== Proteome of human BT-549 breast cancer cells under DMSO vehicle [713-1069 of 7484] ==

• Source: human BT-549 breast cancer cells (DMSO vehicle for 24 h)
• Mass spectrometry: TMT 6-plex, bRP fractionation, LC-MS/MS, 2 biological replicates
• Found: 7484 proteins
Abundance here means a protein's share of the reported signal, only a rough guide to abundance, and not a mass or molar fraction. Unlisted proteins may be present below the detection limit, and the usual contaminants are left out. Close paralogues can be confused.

SART3 (Spliceosome associated factor 3, U4/U6 recycling protein): 0.032%; AHCTF1 (Protein ELYS): 0.032%; PPP5C (Serine/threonine-protein phosphatase 5): 0.032%; AKAP13 (A-kinase anchor protein 13): 0.032%; TFAM (Transcription factor A, mitochondrial): 0.032%; RANGAP1 (Ran GTPase-activating protein 1): 0.032%; PITPNA (Phosphatidylinositol transfer protein alpha isoform): 0.032%; PTK7 (Inactive tyrosine-protein kinase 7): 0.032%; DDX27 (Probable ATP-dependent RNA helicase DDX27): 0.032%; SNW1 (SNW domain-containing protein 1): 0.032%; SMARCC1 (SWI/SNF complex subunit SMARCC1): 0.032%; PDS5A (Sister chromatid cohesion protein PDS5 homolog A): 0.032%; CALU (Calumenin): 0.032%; IPO9 (Importin-9): 0.032%; KIF14 (Kinesin-like protein KIF14): 0.032%; HNRNPH1 (Heterogeneous nuclear ribonucleoprotein H): 0.032%; APLP2 (Amyloid beta precursor like protein 2): 0.032%.
FNBP1 (Formin-binding protein 1): 0.032%; RO60 (RNA-binding protein RO60): 0.032%; ANXA11 (Annexin A11): 0.031%; CENPF (Centromere protein F): 0.031%; USP24 (Ubiquitin carboxyl-terminal hydrolase 24): 0.031%; ASCC3 (Activating signal cointegrator 1 complex subunit 3): 0.031%; SRP54 (Signal recognition particle subunit SRP54): 0.031%; DHX29 (ATP-dependent RNA helicase DHX29): 0.031%; STRAP (Serine-threonine kinase receptor-associated protein): 0.031%; FUBP3 (Far upstream element-binding protein 3): 0.031%; PRKCA (Protein kinase C alpha type): 0.031%; ATP6V1B2 (V-type proton ATPase subunit B, brain isoform): 0.031%; TPT1 (Translationally-controlled tumor protein): 0.031%; VAT1 (Synaptic vesicle membrane protein VAT-1 homolog): 0.031%; NEDD8 (Ubiquitin-like protein NEDD8): 0.031%; SEC23IP (SEC23-interacting protein): 0.031%; PSPC1 (Paraspeckle component 1): 0.031%.
AKR1A1 (Aldo-keto reductase family 1 member A1): 0.031%; ADAM9 (Disintegrin and metalloproteinase domain-containing protein 9): 0.031%; PLIN3 (Perilipin-3): 0.031%; ALCAM (CD166 antigen): 0.031%; DYNC1I2 (Cytoplasmic dynein 1 intermediate chain 2): 0.031%; ANLN (Anillin): 0.031%; GSR (Glutathione reductase, mitochondrial): 0.031%; VCPIP1 (Deubiquitinating protein VCPIP1): 0.031%; AHSA1 (Activator of 90 kDa heat shock protein ATPase homolog 1): 0.031%; SAFB (Scaffold attachment factor B1): 0.031%; PDLIM1 (PDZ and LIM domain protein 1): 0.031%; HDGFL2 (Hepatoma-derived growth factor-related protein 2): 0.031%; SART1 (U4/U6.U5 tri-snRNP-associated protein 1): 0.031%; DNAJC3 (DnaJ homolog subfamily C member 3): 0.031%; DDX42 (ATP-dependent RNA helicase DDX42): 0.031%; RAE1 (mRNA export factor RAE1): 0.031%; UBR5 (E3 ubiquitin-protein ligase UBR5): 0.031%.
RRM1 (Ribonucleoside-diphosphate reductase large subunit): 0.031%; RBM14 (RNA-binding protein 14): 0.031%; GFM1 (Elongation factor G, mitochondrial): 0.031%; EIF5 (Eukaryotic translation initiation factor 5): 0.031%; ERC1 (ELKS/Rab6-interacting/CAST family member 1): 0.031%; NSFL1C (NSFL1 cofactor p47): 0.031%; ANXA4 (Annexin A4): 0.031%; OXCT1 (Succinyl-CoA:3-ketoacid coenzyme A transferase 1, mitochondrial): 0.031%; PLD3 (5'-3' exonuclease PLD3): 0.031%; ATP5F1C (ATP synthase F(1) complex subunit gamma, mitochondrial): 0.031%; FXR1 (RNA-binding protein FXR1): 0.03%; SGPL1 (Sphingosine-1-phosphate lyase 1): 0.03%; GOLGA5 (Golgin subfamily A member 5): 0.03%; LASP1 (LIM and SH3 domain protein 1): 0.03%; PSMA3 (Proteasome subunit alpha type-3): 0.03%; CUL1 (Cullin-1): 0.03%; ZC3HAV1 (Zinc finger CCCH-type antiviral protein 1): 0.03%.
UBE4B (Ubiquitin conjugation factor E4 B): 0.03%; LMAN1 (Protein ERGIC-53): 0.03%; RPL23 (Large ribosomal subunit protein uL14): 0.03%; TRPS1 (Zinc finger transcription factor Trps1): 0.03%; FEN1 (Flap endonuclease 1): 0.03%; STK3 (Serine/threonine-protein kinase 3): 0.03%; CDK1 (Cyclin-dependent kinase 1): 0.03%; ELP1 (Elongator complex protein 1): 0.03%; EIF4H (Eukaryotic translation initiation factor 4H): 0.03%; RPL10 (Large ribosomal subunit protein uL16): 0.03%; MACROH2A1 (Core histone macro-H2A.1): 0.03%; RB1CC1 (RB1-inducible coiled-coil protein 1): 0.03%; PSMA1 (Proteasome subunit alpha type-1): 0.03%; TBCA (Tubulin-specific chaperone A): 0.03%; SEC63 (Translocation protein SEC63 homolog): 0.03%; KRT8 (Keratin, type II cytoskeletal 8): 0.03%; CPSF1 (Cleavage and polyadenylation specificity factor subunit 1): 0.03%.
TPM1 (Tropomyosin alpha-1 chain): 0.03%; CD109 (CD109 antigen): 0.03%; YLPM1 (YLP motif-containing protein 1): 0.03%; DLD (Dihydrolipoyl dehydrogenase, mitochondrial): 0.03%; MANF (Mesencephalic astrocyte-derived neurotrophic factor): 0.03%; RPS6KA1 (Ribosomal protein S6 kinase alpha-1): 0.03%; GFPT1 (Glutamine--fructose-6-phosphate aminotransferase [isomerizing] 1): 0.03%; TM9SF3 (Transmembrane 9 superfamily member 3): 0.03%; GBE1 (1,4-alpha-glucan-branching enzyme): 0.03%; TJP1 (Tight junction protein 1): 0.03%; PSMD13 (26S proteasome non-ATPase regulatory subunit 13): 0.03%; EXOC1 (Exocyst complex component 1): 0.03%; CCN1 (CCN family member 1): 0.03%; HGS (Hepatocyte growth factor-regulated tyrosine kinase substrate): 0.03%; EDC4 (Enhancer of mRNA-decapping protein 4): 0.029%; GPD2 (Glycerol-3-phosphate dehydrogenase, mitochondrial): 0.029%; API5 (Apoptosis inhibitor 5): 0.029%.
SUGT1 (Protein SGT1 homolog): 0.029%; NCAPD2 (Condensin complex subunit 1): 0.029%; HBS1L (HBS1-like protein): 0.029%; KDM3B (Lysine-specific demethylase 3B): 0.029%; MTA2 (Metastasis-associated protein MTA2): 0.029%; GOLGA2 (Golgin subfamily A member 2): 0.029%; SYAP1 (Synapse-associated protein 1): 0.029%; RAB3GAP2 (Rab3 GTPase-activating protein non-catalytic subunit): 0.029%; DDOST (Dolichyl-diphosphooligosaccharide--protein glycosyltransferase 48 kDa subunit): 0.029%; FLOT2 (Flotillin-2): 0.029%; RBM25 (RNA-binding protein 25): 0.029%; SNX1 (Sorting nexin-1): 0.029%; HMGB2 (High mobility group protein B2): 0.029%; EIF3L (Eukaryotic translation initiation factor 3 subunit L): 0.029%; ROCK1 (Rho-associated protein kinase 1): 0.029%; ENAH (Protein enabled homolog): 0.029%; MTHFD1L (Monofunctional C1-tetrahydrofolate synthase, mitochondrial): 0.029%.
OLA1 (Obg-like ATPase 1): 0.029%; FLII (Protein flightless-1 homolog): 0.029%; NUP153 (Nuclear pore complex protein Nup153): 0.029%; HADH (Hydroxyacyl-coenzyme A dehydrogenase, mitochondrial): 0.029%; CRAT (Carnitine O-acetyltransferase): 0.029%; ERAP1 (Endoplasmic reticulum aminopeptidase 1): 0.029%; CNDP2 (Cytosolic non-specific dipeptidase): 0.029%; PARP4 (Protein mono-ADP-ribosyltransferase PARP4): 0.029%; LRRC40 (Leucine-rich repeat-containing protein 40): 0.029%; KIF1B (Kinesin-like protein KIF1B): 0.029%; MAGOHB (Protein mago nashi homolog 2): 0.029%; DCTN2 (Dynactin subunit 2): 0.029%; CDC42BPB (Serine/threonine-protein kinase MRCK beta): 0.029%; SEC24C (Protein transport protein Sec24C): 0.029%; SRSF4 (Serine/arginine-rich splicing factor 4): 0.029%; PRKACB (cAMP-dependent protein kinase catalytic subunit beta): 0.029%; FKBP9 (Peptidyl-prolyl cis-trans isomerase FKBP9): 0.029%.
CTNNB1 (Catenin beta-1): 0.029%; OSBP (Oxysterol-binding protein 1): 0.029%; ARPC1A (Actin-related protein 2/3 complex subunit 1A): 0.029%; MAN2A1 (Alpha-mannosidase 2): 0.029%; UFL1 (E3 UFM1-protein ligase 1): 0.029%; EIF3H (Eukaryotic translation initiation factor 3 subunit H): 0.029%; NUDCD1 (NudC domain-containing protein 1): 0.029%; RPL18 (Large ribosomal subunit protein eL18): 0.029%; PTPN1 (Tyrosine-protein phosphatase non-receptor type 1): 0.028%; XPNPEP1 (Xaa-Pro aminopeptidase 1): 0.028%; MAGED2 (Melanoma-associated antigen D2): 0.028%; KPNA2 (Importin subunit alpha-1): 0.028%; YBX1 (Y-box-binding protein 1): 0.028%; PES1 (Pescadillo homolog): 0.028%; MYO1E (Unconventional myosin-Ie): 0.028%; WNK1 (Serine/threonine-protein kinase WNK1): 0.028%; ALDH9A1 (4-trimethylaminobutyraldehyde dehydrogenase): 0.028%.
PLXNB2 (Plexin-B2): 0.028%; MICAL3 ([F-actin]-monooxygenase MICAL3): 0.028%; LRRFIP1 (Leucine-rich repeat flightless-interacting protein 1): 0.028%; VAPA (Vesicle-associated membrane protein-associated protein A): 0.028%; GALNT2 (Polypeptide N-acetylgalactosaminyltransferase 2): 0.028%; SDF4 (45 kDa calcium-binding protein): 0.028%; GAPVD1 (GTPase-activating protein and VPS9 domain-containing protein 1): 0.028%; TPD52L2 (Tumor protein D54): 0.028%; HDAC2 (Histone deacetylase 2): 0.028%; PSME2 (Proteasome activator complex subunit 2): 0.028%; PEBP1 (Phosphatidylethanolamine-binding protein 1): 0.028%; POP1 (Ribonucleases P/MRP protein subunit POP1): 0.028%; DNAJB1 (DnaJ homolog subfamily B member 1): 0.028%; RBM10 (RNA-binding protein 10): 0.028%; RBM39 (RNA-binding protein 39): 0.028%; ERO1A (ERO1-like protein alpha): 0.028%; SUPT5H (Transcription elongation factor SPT5): 0.028%.
PFKM (ATP-dependent 6-phosphofructokinase, muscle type): 0.028%; MARS1 (Methionine--tRNA ligase, cytoplasmic): 0.028%; RAD23B (UV excision repair protein RAD23 homolog B): 0.028%; ANXA7 (Annexin A7): 0.028%; LGALS3 (Galectin-3): 0.028%; PRMT1 (Protein arginine N-methyltransferase 1): 0.028%; CDC73 (Parafibromin): 0.028%; PRDX6 (Peroxiredoxin-6): 0.028%; AP2M1 (AP-2 complex subunit mu): 0.028%; CHCHD3 (MICOS complex subunit MIC19): 0.028%; DAB2 (Disabled homolog 2): 0.028%; RPS15A (Small ribosomal subunit protein uS8): 0.028%; FXR2 (RNA-binding protein FXR2): 0.028%; TRIO (Triple functional domain protein): 0.028%; XPO7 (Exportin-7): 0.028%; TNPO1 (Transportin-1): 0.028%; RSL1D1 (Ribosomal L1 domain-containing protein 1): 0.028%.
KIF2A (Kinesin-like protein KIF2A): 0.028%; COTL1 (Coactosin-like protein): 0.028%; CAPG (Macrophage-capping protein): 0.028%; DSG2 (Desmoglein-2): 0.028%; DPP3 (Dipeptidyl peptidase 3): 0.028%; CPD (Carboxypeptidase D): 0.028%; FNBP1L (Formin-binding protein 1-like): 0.028%; DYNC1LI2 (Cytoplasmic dynein 1 light intermediate chain 2): 0.028%; RAB1A (Ras-related protein Rab-1A): 0.028%; MYL6 (Myosin light polypeptide 6): 0.028%; BLMH (Bleomycin hydrolase): 0.028%; FMR1 (Fragile X messenger ribonucleoprotein 1): 0.028%; PACSIN2 (Protein kinase C and casein kinase substrate in neurons protein 2): 0.028%; SNX6 (Sorting nexin-6): 0.027%; TGFBI (Transforming growth factor-beta-induced protein ig-h3): 0.027%; LRRC59 (Leucine-rich repeat-containing protein 59): 0.027%; SLTM (SAFB-like transcription modulator): 0.027%.
ERP44 (Endoplasmic reticulum resident protein 44): 0.027%; XPO5 (Exportin-5): 0.027%; TRIP12 (E3 ubiquitin-protein ligase TRIP12): 0.027%; LUC7L2 (Putative RNA-binding protein Luc7-like 2): 0.027%; DDX41 (Probable ATP-dependent RNA helicase DDX41): 0.027%; TUBB4B (Tubulin beta-4B chain): 0.027%; SPECC1L (Cytospin-A): 0.027%; VPS13A (Intermembrane lipid transfer protein VPS13A): 0.027%; HMOX2 (Heme oxygenase 2): 0.027%; DNM1L (Dynamin-1-like protein): 0.027%; BZW2 (eIF5-mimic protein 1): 0.027%; CCDC6 (Coiled-coil domain-containing protein 6): 0.027%; RPL9 (Large ribosomal subunit protein uL6): 0.027%; PRPS2 (Ribose-phosphate pyrophosphokinase 2): 0.027%; ELAVL2 (ELAV-like protein 2): 0.027%; SDCBP (Syntenin-1): 0.027%; TRIP10 (Cdc42-interacting protein 4): 0.027%.
SOD2 (Superoxide dismutase [Mn], mitochondrial): 0.027%; MRE11 (Double-strand break repair protein MRE11): 0.027%; RBM28 (RNA-binding protein 28): 0.027%; UQCRC1 (Cytochrome b-c1 complex subunit 1, mitochondrial): 0.027%; CARS1 (Cysteine--tRNA ligase, cytoplasmic): 0.027%; PSMD6 (26S proteasome non-ATPase regulatory subunit 6): 0.027%; SKP1 (S-phase kinase-associated protein 1): 0.027%; TXN (Thioredoxin): 0.027%; GFPT2 (Glutamine--fructose-6-phosphate aminotransferase [isomerizing] 2): 0.027%; OPA1 (Dynamin-like GTPase OPA1, mitochondrial): 0.027%; SMG1 (Serine/threonine-protein kinase SMG1): 0.027%; NUP205 (Nuclear pore complex protein Nup205): 0.027%; PRP4K (Serine/threonine-protein kinase PRP4 homolog): 0.027%; TP53BP1 (TP53-binding protein 1): 0.027%; ARHGAP1 (Rho GTPase-activating protein 1): 0.027%; CYRIB (CYFIP-related Rac1 interactor B): 0.027%; ANKHD1 (Ankyrin repeat and KH domain-containing protein 1): 0.027%.
TOR1AIP1 (Torsin-1A-interacting protein 1): 0.027%; HOOK3 (Protein Hook homolog 3): 0.027%; DNAJA1 (DnaJ homolog subfamily A member 1): 0.027%; ATP2B4 (Plasma membrane calcium-transporting ATPase 4): 0.027%; COL6A1 (Collagen alpha-1(VI) chain): 0.027%; PTGES3 (Prostaglandin E synthase 3): 0.027%; ECHS1 (Enoyl-CoA hydratase, mitochondrial): 0.027%; LRPAP1 (Alpha-2-macroglobulin receptor-associated protein): 0.027%; SAE1 (SUMO-activating enzyme subunit 1): 0.027%; RNF20 (E3 ubiquitin-protein ligase BRE1A): 0.027%; FAM120A (Constitutive coactivator of PPAR-gamma-like protein 1): 0.027%; DDX18 (ATP-dependent RNA helicase DDX18): 0.027%; EXOSC10 (Exosome complex component 10): 0.027%; STOM (Stomatin): 0.027%; RBBP6 (E3 ubiquitin-protein ligase RBBP6): 0.027%; PPM1G (Protein phosphatase 1G): 0.027%; ZNF638 (Zinc finger protein 638): 0.027%.
ADSL (Adenylosuccinate lyase): 0.027%; SBDS (Ribosome maturation protein SBDS): 0.026%; FBL (rRNA 2'-O-methyltransferase fibrillarin): 0.026%; TMSB10 (Thymosin beta-10): 0.026%; ELMO2 (Engulfment and cell motility protein 2): 0.026%; YME1L1 (ATP-dependent zinc metalloprotease YME1L1): 0.026%; RAN (GTP-binding nuclear protein Ran): 0.026%; DOCK10 (Dedicator of cytokinesis protein 10): 0.026%; PC (Pyruvate carboxylase, mitochondrial): 0.026%; NLN (Neurolysin, mitochondrial): 0.026%; IGF2BP2 (Insulin-like growth factor 2 mRNA-binding protein 2): 0.026%; TNS3 (Tensin-3): 0.026%; USP5 (Ubiquitin carboxyl-terminal hydrolase 5): 0.026%; POFUT1 (GDP-fucose protein O-fucosyltransferase 1): 0.026%; HINT1 (Adenosine 5'-monophosphoramidase HINT1): 0.026%; SF1 (Splicing factor 1): 0.026%; SKIC2 (Superkiller complex protein 2): 0.026%.
CDK11B (Cyclin-dependent kinase 11B): 0.026%; RFC2 (Replication factor C subunit 2): 0.026%; ESF1 (ESF1 homolog): 0.026%; PSMA7 (Proteasome subunit alpha type-7): 0.026%; PPA1 (Inorganic pyrophosphatase): 0.026%; KIF15 (Kinesin-like protein KIF15): 0.026%; PRKAR1A (cAMP-dependent protein kinase type I-alpha regulatory subunit): 0.026%; COPS4 (COP9 signalosome complex subunit 4): 0.026%; YBX3 (Y-box-binding protein 3): 0.026%; ATP5PD (ATP synthase peripheral stalk subunit d, mitochondrial): 0.026%; RPL30 (Large ribosomal subunit protein eL30): 0.026%; ESYT2 (Extended synaptotagmin-2): 0.026%; DNAJC11 (DnaJ homolog subfamily C member 11): 0.026%; RNF40 (E3 ubiquitin-protein ligase BRE1B): 0.026%; MTAP (S-methyl-5'-thioadenosine phosphorylase): 0.026%; CAMSAP2 (Calmodulin-regulated spectrin-associated protein 2): 0.026%; RPSA (Small ribosomal subunit protein uS2): 0.026%.
EPS8 (Epidermal growth factor receptor kinase substrate 8): 0.026%; SLC3A2 (Amino acid transporter heavy chain SLC3A2): 0.026%; AKR1B1 (Aldo-keto reductase family 1 member B1): 0.026%; CUL5 (Cullin-5): 0.026%; TIMM44 (Mitochondrial import inner membrane translocase subunit TIM44): 0.026%; MPRIP (Myosin phosphatase Rho-interacting protein): 0.026%; ESD (S-formylglutathione hydrolase): 0.026%; RPL18A (Large ribosomal subunit protein eL20): 0.026%; YWHAH (14-3-3 protein eta): 0.025%; PPP2CA (Serine/threonine-protein phosphatase 2A catalytic subunit alpha isoform): 0.025%; GRIPAP1 (GRIP1-associated protein 1): 0.025%; ZFR (Zinc finger RNA-binding protein): 0.025%; DDX6 (Probable ATP-dependent RNA helicase DDX6): 0.025%; PTBP3 (Polypyrimidine tract-binding protein 3): 0.025%; PGRMC2 (Membrane-associated progesterone receptor component 2): 0.025%; DLST (Dihydrolipoyllysine-residue succinyltransferase component of 2-oxoglutarate dehydrogenase complex, mitochondrial): 0.025%; RNPEP (Aminopeptidase B): 0.025%.
WASHC2A (WASH complex subunit 2A): 0.025%; ARFGEF2 (Brefeldin A-inhibited guanine nucleotide-exchange protein 2): 0.025%; MICALL1 (MICAL-like protein 1): 0.025%; CAPRIN1 (Caprin-1): 0.025%; GSTM3 (Glutathione S-transferase Mu 3): 0.025%; NAV1 (Neuron navigator 1): 0.025%; NAT10 (RNA cytidine acetyltransferase): 0.025%; TATDN1 (Deoxyribonuclease TATDN1): 0.025%; TOMM70 (Mitochondrial import receptor subunit TOM70): 0.025%; TUBB6 (Tubulin beta-6 chain): 0.025%; HAT1 (Histone acetyltransferase type B catalytic subunit): 0.025%; TBC1D15 (TBC1 domain family member 15): 0.025%; CALCOCO2 (Calcium-binding and coiled-coil domain-containing protein 2): 0.025%; NPLOC4 (Nuclear protein localization protein 4 homolog): 0.025%; NCAPG (Condensin complex subunit 3): 0.025%; TSR1 (Pre-rRNA-processing protein TSR1 homolog): 0.025%; OCRL (Inositol polyphosphate 5-phosphatase OCRL): 0.025%.
RRP12 (RRP12-like protein): 0.025%; RPL26 (Large ribosomal subunit protein uL24): 0.025%; RANBP1 (Ran-specific GTPase-activating protein): 0.025%; RBBP7 (Histone-binding protein RBBP7): 0.025%; HEATR1 (HEAT repeat-containing protein 1): 0.025%; BOP1 (Ribosome biogenesis protein BOP1): 0.025%; EIF2A (Eukaryotic translation initiation factor 2A): 0.025%; ETFA (Electron transfer flavoprotein subunit alpha, mitochondrial): 0.025%; HNRNPDL (Heterogeneous nuclear ribonucleoprotein D-like): 0.025%; DPYSL4 (Dihydropyrimidinase-related protein 4): 0.025%; MYL6B (Myosin light chain 6B): 0.025%; EPHX1 (Epoxide hydrolase 1): 0.025%; STK10 (Serine/threonine-protein kinase 10): 0.025%; SACM1L (Phosphatidylinositol-3-phosphatase SAC1): 0.025%; SRP14 (Signal recognition particle 14 kDa protein): 0.025%; SET (Protein SET): 0.025%; ECE1 (Endothelin-converting enzyme 1): 0.025%.
TMX3 (Protein disulfide-isomerase TMX3): 0.025%; RCC1 (Regulator of chromosome condensation): 0.025%; GYS1 (Glycogen [starch] synthase, muscle): 0.025%; RPL32 (Large ribosomal subunit protein eL32): 0.025%; PUS7 (Pseudouridylate synthase 7 homolog): 0.025%; NUP133 (Nuclear pore complex protein Nup133): 0.025%; TBCD (Tubulin-specific chaperone D): 0.025%; PRPF19 (Pre-mRNA-processing factor 19): 0.025%; VPS13C (Intermembrane lipid transfer protein VPS13C): 0.025%; SRGAP2 (SLIT-ROBO Rho GTPase-activating protein 2): 0.025%; PDXDC1 (Pyridoxal-dependent decarboxylase domain-containing protein 1): 0.025%; CLASP1 (CLIP-associating protein 1): 0.025%; PPP1R18 (Phostensin): 0.025%; ATP1B3 (Sodium/potassium-transporting ATPase subunit beta-3): 0.025%; ALDH1B1 (Aldehyde dehydrogenase X, mitochondrial): 0.025%; NDUFV1 (NADH dehydrogenase [ubiquinone] flavoprotein 1, mitochondrial): 0.025%; RPL12 (Large ribosomal subunit protein uL11): 0.025%.